UBX domain-containing protein 3 (UBX3), Saccharomyces cerevisiae [Q12229]

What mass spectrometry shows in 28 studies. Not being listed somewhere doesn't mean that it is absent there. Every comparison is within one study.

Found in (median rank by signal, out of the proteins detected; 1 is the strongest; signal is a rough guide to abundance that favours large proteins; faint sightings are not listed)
cultured cells — no. 2100 of 3900 (15 studies, middle half 1800 to 2500)

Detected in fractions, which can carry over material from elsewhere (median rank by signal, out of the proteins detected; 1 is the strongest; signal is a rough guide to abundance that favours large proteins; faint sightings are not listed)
cultured cells, vacuolar membrane — no. 230 of 2600 (1 study)
cultured cells, vacuoles — no. 370 of 1600 (2 studies, 320 to 420)

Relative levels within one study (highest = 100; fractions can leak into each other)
fractions of cultured cells: ER membranes, Rtn1 immunoisolation 100, carbonate-washed membranes 66, crude membranes 33, whole 12

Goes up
tunicamycin (4 h) vs untreated [wild-type Saccharomyces cerevisiae cells grown in SCD medium]: 6.7-fold (n=4)
tunicamycin (4 h) vs untreated, in rpn4 deletion cells [wild-type Saccharomyces cerevisiae cells grown in SCD medium]: 6.9-fold (n=4)
2 h glycerol at 37°C vs glucose, wild type [Saccharomyces cerevisiae BY4741 cells]: 1.8-fold (n=4)
2 ug/ml tunicamycin (3 h) vs untreated [whole-cell homogenate of Saccharomyces cerevisiae (strain SSY122) cells grown in SCD medium]: quantified only in tunicamycin (n=3)
ethanol vs glucose as carbon source, wild type [Saccharomyces cerevisiae cells]: 2-fold (n=4)
oleate vs glucose as carbon source [whole cells of Saccharomyces cerevisiae strain BY4741]: 2.3-fold (n=4)

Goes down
2 h recovery vs YPE growth, wild type [Saccharomyces cerevisiae cells]: 2.1-fold (n=3)
UPF3 deletion vs wild type [Saccharomyces cerevisiae cells]: 2-fold (n=4)
rrp6 deletion vs wild type, both naive [Saccharomyces cerevisiae BY4741 rrp6 deletion cells vs Saccharomyces cerevisiae BY4741 wild-type cells]: 1.8-fold (n=4)
atg13 pho81 double deletion vs wild type, both under nitrogen starvation [Saccharomyces cerevisiae W303-derived yeast cells]: 1.8-fold (n=3)
desiccated and rehydrated soluble fraction vs total lysate [clarified lysate of Saccharomyces cerevisiae BY4742 cells from log-phase culture]: 1.5-fold (n=3)

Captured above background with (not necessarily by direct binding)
Hsp78-GFP pull-down vs control pull-down [anti-GFP pull-downs from Saccharomyces cerevisiae cells grown in galactose medium]: quantified only in WT Hsp78-GFP (n=4)

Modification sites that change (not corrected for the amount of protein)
S14 phosphorylation (Q12229): 8 days of starvation vs exponential growth, both untreated [Saccharomyces cerevisiae cells grown in SD medium]: quantified only in day 8 untreated (n=3)